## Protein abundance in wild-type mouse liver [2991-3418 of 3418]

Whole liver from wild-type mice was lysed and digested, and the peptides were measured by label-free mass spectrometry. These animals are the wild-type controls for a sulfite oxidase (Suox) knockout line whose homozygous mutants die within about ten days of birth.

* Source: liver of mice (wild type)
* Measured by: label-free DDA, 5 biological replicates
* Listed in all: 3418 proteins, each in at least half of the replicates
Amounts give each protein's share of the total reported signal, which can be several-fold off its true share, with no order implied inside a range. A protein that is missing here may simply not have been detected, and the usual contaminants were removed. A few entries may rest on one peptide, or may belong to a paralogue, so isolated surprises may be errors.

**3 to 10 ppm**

* Aak1
* Abhd15
* Acss1
* Adck1
* Ahcyl2
* Ankrd17
* Aph1a
* Apoc3
* Arhgap17
* Arhgap5
* Arvcf
* Ate1
* Atp1a2
* Baiap2
* Bet1
* Bles03
* Capn1
* Cav1
* Ccdc22
* Ccdc25
* Cct6b
* Clip1
* Cox16
* Crocc2
* Crp
* Cryl1
* Ctps2
* Cyria
* Dmd
* Dnajb12
* Dpy19l1
* Eif2d
* Exoc4
* Fam20a
* Foxk1
* Gak
* Gls
* Gmfg
* Gsk3a
* Gstm3
* Gtf2f1
* Gtpbp2
* Hk1
* Hspa1l
* Ifi211
* Jak1
* Kif21a
* Lnpk
* Map2k1
* Map4k5
* Mbd2
* Mon2
* Mrpl1
* Mrpl9
* Mrps18b
* Mrps5
* Mrto4
* Mtus1
* Mvb12a
* Nap1l1
* Nbea
* Nek9
* Nptn
* Nubpl
* Pcp4l1
* Pdcd11
* Pde3b
* Pde4dip
* Pdk4
* Pex11b
* Pfkm
* Phlpp1
* Pip4p2
* Plekha6
* Pnpla8
* Pole3
* Polr2c
* Polr2d
* Prox1
* Prr12
* Ptpn2
* Q8VE95 UPF0598 protein C8orf82 homolog
* Rab8b
* Renbp
* Serpina3f
* Smap1
* Smarcc1
* Stub1
* Stxbp3
* Sumo3
* Syk
* Tars3
* Tmem106b
* Tmem30a
* Tnpo2
* Trappc11
* Ube2i
* Ubxn7
* Uchl5
* Vamp3
* Vps25
* Washc1
* Wbp2
* Wdr13

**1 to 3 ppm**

* Aamdc
* Aars2
* Abcd1
* Abraxas2
* Adh7
* Aifm2
* Akap13
* Aldh1l2
* Alg9
* Ank1
* Ankzf1
* Ap3m1
* Ap3s1
* Arf5
* Arid1a
* Arl6ip1
* Arxes1
* Atp7b
* Aven
* Bnip3l
* C1qb
* C1s2
* Ca8
* Capg
* Carmil1
* Cbx5
* Ccar1
* Cdc42ep4
* Cdk2
* Cdk5
* Ces1f
* Chchd6
* Chmp1b2
* Chtop
* Cirbp
* Cnnm2
* Col25a1
* Commd4
* Cops7b
* Coq6
* Cpsf7
* Crls1
* Csnk1d
* Csnk2a2
* Cstf2t
* Ctbp2
* Ctsg
* Cutc
* Cyb5r1
* Dctn5
* Ddx46
* Dffa
* Dhrsx
* Dnajc25
* Dtd2
* Ebna1bp2
* Echdc1
* Efnb1
* Eif2b2
* Eif4e2
* Eif4g3
* Eloa
* Engase
* Enpep
* Exoc7
* F10
* Fam50a
* Fbln1
* Fcer1g
* Fgf1
* Fkbp9
* Fmr1
* Fndc3a
* Fundc2
* Galnt2
* Gar1
* Gde1
* Golga4
* Golm1
* Golph3l
* Gpc3
* Grb7
* Gtf2e1
* Gtf2e2
* Gtpbp1
* Gucy1a1
* Gzma
* H2-Q10
* Hax1
* Helz2
* Herpud1
* Hnf4a
* Hspa14
* Ift25
* Il16
* Inpp5b
* Ints4
* Iscu
* Krt7
* Larp4b
* Lcat
* Llgl2
* Lrrfip2
* Lum
* Mad1l1
* Map1s
* Mbl1
* Mfn2
* Mink1
* Mrps22
* Msh2
* Msi2
* Msrb2
* Mta2
* Mybpc2
* Nags
* Ndufa11
* Nemf
* Nolc1
* Nqo1
* Nsun2
* Nubp2
* Nucks1
* Nudt3
* Nup214
* Nup54
* Ogt
* Optn
* Ormdl3
* Osbpl1a
* Otud4
* P03977 Ig kappa chain V-III region 50S10.1
* P3h1
* Paf1
* Pank1
* Pard3
* Parn
* Pcid2
* Pde2a
* Pelp1
* Pfdn5
* Pgap1
* Phactr4
* Pik3r4
* Pkn1
* Plrg1
* Plscr1
* Prkag1
* Prps1
* Psen1
* Ptbp2
* Ptk7
* Ptpn11
* Ptprd
* Pyroxd2
* Rab3gap1
* Rae1
* Ranbp10
* Rbm10
* Rbpms
* Rnf121
* Rnf181
* Rock2
* Rras2
* Siglec1
* Slc17a2
* Slc22a1
* Slc35a1
* Slc39a4
* Slc44a3
* Slx9
* Smarcd2
* Smarce1
* Smyd5
* Snap47
* Snx27
* Sptb
* Srpk1
* St3gal1
* Steap3
* Strn4
* Tamm41
* Tatdn1
* Tceal5
* Tcof1
* Tgfbi
* Thumpd3
* Timm29
* Tnrc18
* Tprkb
* Trmt5
* Trmu
* Ttc1
* Uba6
* Ube2l6
* Ube4b
* Usp8
* Utp15
* Vcam1
* Vps26c
* Vps52
* Vrk3
* Wdr77
* Xpo7
* Xpot
* Xrn1
* Zc3h4
* Zcchc8
* Znf598

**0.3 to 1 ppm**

* Acot9
* Acox3
* Acyp2
* Anapc1
* Ankrd28
* Ano6
* Apoa5
* Arfgap3
* Arhgef7
* Ascc1
* Azgp1
* B4galnt1
* Baiap2l1
* Basp1
* Bco1
* Bpgm
* Bst2
* Cbr3
* Ccdc9
* Cdk9
* Cfd
* Chid1
* Chordc1
* Cmah
* Col4a1
* Col5a1
* Commd1
* Commd9
* Cwc22
* Dcun1d1
* Ddx3x
* Dnajc2
* Dnmt3a
* Dpp9
* Dsc2
* Dtnb
* Elp3
* Esyt2
* Fbln2
* Fhl3
* Fxr2
* Glg1
* Gpihbp1
* Hars2
* Hkdc1
* Hook2
* Iap
* Ipo9
* Irs2
* Ldhd
* Lmf1
* Lrrc41
* Maged1
* Manba
* Map2k3
* Mrpl30
* Myd88
* Myl6b
* Myo9b
* Ndst1
* Nos1ap
* Nsd3
* Nup210
* Oard1
* Obscn
* Pigt
* Pik3c3
* Pla2g6
* Plvap
* Polr2e
* Polr2h
* Prkaa2
* Prxl2c
* Rab22a
* Rab35
* Rfc3
* Rpap3
* Rraga
* Rrp9
* Sh3bp1
* Slc25a23
* Slc30a1
* Smc4
* Smim1
* Srsf4
* Tex2
* Thtpa
* Tmem176b
* Tmem70
* Uqcc5
* Vps18
* Wdr33
* Wdr91
* Wnk1
* Xrcc1
* Zc3h14
* Zfand2b
* Znf622
* Znf830

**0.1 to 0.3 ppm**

* Cab39l
* Chmp7
* Evi5
* Fiz1
* Gprin3
* Inppl1
* Irs1
* Mug1
* Nipsnap2
* Prkar2b
* Pum1
* Rnf2
* Snrk
* Spin1
* Tinagl1
* Utp3